# Long-chain-fatty-acid--CoA ligase (acsl2) in Danio rerio

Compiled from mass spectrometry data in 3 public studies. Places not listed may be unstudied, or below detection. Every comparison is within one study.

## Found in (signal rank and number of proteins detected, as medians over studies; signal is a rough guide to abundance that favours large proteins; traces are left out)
- sperm  no. 1100 of 4700 (1 study)
- embryo  no. 2800 of 7700 (1 study)
- larva  no. 3500 of 6000 (1 study)